Mis12, Protein MIS12 homolog, Mus musculus

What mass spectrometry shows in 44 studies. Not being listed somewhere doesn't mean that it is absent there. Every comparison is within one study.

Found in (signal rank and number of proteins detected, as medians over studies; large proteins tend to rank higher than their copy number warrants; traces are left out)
  bone marrow inflammatory monocytes — no. 2900 of 6700 (1 study)
  primary myoblasts — no. 3200 of 6000 (1 study)
  CLU177 cells — no. 2600 of 4100 (1 study)
  CD4+ T cells — no. 3200 of 5900 (2 studies, 3100 to 3300)
  activated splenocytes — no. 3300 of 5000 (1 study)
  B cells — no. 4100 of 7500 (1 study)
  hepatoma cells — no. 4500 of 8600 (1 study)
  spinal cord stem cell cultures — no. 4300 of 7700 (1 study)
  mIMCD3 cells — no. 3700 of 5400 (1 study)
  embryonic fibroblasts — no. 4200 of 6900 (3 studies, 4200 to 4500)
  embryonic stem cells — no. 4000 of 6400 (4 studies, 3000 to 4800)
  hematopoietic progenitor cells — no. 4200 of 6600 (1 study)
  T cells — no. 4600 of 7400 (1 study)
  MutuDC cells — no. 4300 of 6400 (1 study)
  spermatocytes — no. 4500 of 7000 (1 study)
  posterior presomitic mesoderm — no. 4600 of 7400 (1 study)
  CD8+ T cells — no. 4800 of 7700 (3 studies, 4600 to 5100)
  cytotoxic T cells — no. 4600 of 6800 (2 studies, 4500 to 4600)
  pluripotent stem cells — no. 4700 of 7000 (1 study)
  spermatogonia — no. 4900 of 7300 (1 study)
  blood progenitor cells — no. 5200 of 8300 (1 study)
  anterior presomitic mesoderm — no. 5100 of 7500 (1 study)
  Th2 cells — no. 5000 of 7200 (1 study)
  somites — no. 5100 of 7500 (1 study)
  colon epithelial cells — no. 5300 of 7700 (1 study)

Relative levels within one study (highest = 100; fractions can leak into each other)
  fractions of neural stem cells: nucleus 100, whole 44, cytosol 35

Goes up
  activated vs naive — primary B cells from mouse lymph nodes — quantified only in Activated control (n=3)
  anti-CD40 + IL-4 (40 h) vs naive — B cells purified from lymph nodes of adult C57BL/6 mice — quantified only in CD40 + IL-4 (n=3)
  anti-IgM (40 h) vs naive — B cells purified from lymph nodes of adult C57BL/6 mice — quantified only in IgM (n=3)
  anti-IgM + anti-CD40 (40 h) vs naive — B cells purified from lymph nodes of adult C57BL/6 mice — quantified only in IgM + CD40 (n=3)
  anti-IgM + anti-CD40 + IL-4 (40 h) vs naive — B cells purified from lymph nodes of adult C57BL/6 mice — quantified only in IgM + CD40 + IL-4 (n=3)
  anti-IgM + IL-4 (40 h) vs naive — B cells purified from lymph nodes of adult C57BL/6 mice — quantified only in IgM + IL-4 (n=3)
  CD3/CD28 stimulation for 48 h vs not stimulated, Foxk1 knockout — CD8+ T cells from wild-type mice — quantified only in KO 48 h (n=4)
  wild-type Citrobacter rodentium infection vs uninfected — intestinal epithelial cells isolated from the colon of mice — 1.6× (n=2)

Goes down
  TLR9 ligand added vs none, in wild-type B cells stimulated with anti-IgM and anti-CD40 — splenic CD23+ B cells from mice, purified and stimulated in vitro — 1.5× (n=4)
  TLR9 ligand added vs none, in Rock1 knockout B cells stimulated with anti-IgM and anti-CD40 — splenic CD23+ B cells from mice, purified and stimulated in vitro — 1.5× (n=4)
  24 h starvation vs untreated — cultured Kras-driven mouse cancer cells (PMXS vector control line) — 1.3× (n=3)
  CD3/CD28 activation for 48 h vs non-stimulated, empty vector — primary CD4+ T cells from mice transduced with an empty vector — 1.6× (n=4)
  Ctu1 knockout vs control, both with 50 nM rapamycin — mouse EPP2 pancreatic cancer cells with doxycycline-induced Cas9 — 1.8× (n=5)
  50 nM rapamycin (40 h) vs DMSO in Ctu1 knockout cells — mouse EPP2 pancreatic cancer cells with doxycycline-induced Cas9 — 1.5× (n=5)
  IL-4 vs untreated — cultured primary mouse mast cells — 1.6× (n=4)
  IgE and IL-4 vs untreated — cultured primary mouse mast cells — 2.5× (n=4)
  IgE and IL-33 vs untreated — cultured primary mouse mast cells — 1.7× (n=4)
  IL-4 and IL-33 vs untreated — cultured primary mouse mast cells — 2× (n=4)
  IgE, IL-4 and IL-33 vs untreated — cultured primary mouse mast cells — 3.6× (n=4)
  LPS vs untreated, in ROSA control knockout cells — RAW264.7-Dox-Cas9 mouse macrophage cells with Cas9 induced by doxycycline — 3.7× (n=3)
  round spermatids vs late diplotene spermatocytes — sorted male germ cells from mouse testis — 1.5× (n=3)
  4 weeks vs 1 week of age — spleen of C57BL/6J mice — 2× (n=10)
  8 weeks vs 4 weeks of age — spleen of C57BL/6J mice — 1.8× (n=10)
  fluvastatin pre-treatment vs none, both LPS + IL-4 in normal medium — splenic B cells from adult C57BL/6J mice — 2.7× (n=4)
  IL-1β and IL-23 (psoriatic) vs IL-7 alone (homeostatic) — in vitro-expanded IL-17-producing γδ T cells from mouse lymph nodes — 1.6× (n=12)

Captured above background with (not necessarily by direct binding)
  10 µM sterculic acid vs vehicle, no LPS — streptavidin pull-downs of biotin-tetrazine clicked proteins from mouse DC2.4 dendritic cells — 2.3× (n=3)
  10 µM sterculic acid vs vehicle, both after 100 ng/mL LPS for 24 h — streptavidin pull-downs of biotin-tetrazine clicked proteins from mouse DC2.4 dendritic cells — quantified only in sterculic acid + LPS (n=3)
  flow-sorted mitotic chromosomes vs mitotic lysate pellet — mitotic lysate pellet of metaphase-arrested mouse E14Tg2a embryonic stem cells — 6.8× (n=3)

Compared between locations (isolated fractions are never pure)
  nucleus vs whole cell input — mouse neural stem cells — 2.3× higher (n=4)
  nucleus vs cytosol — mouse neural stem cells — 2.8× higher (n=4)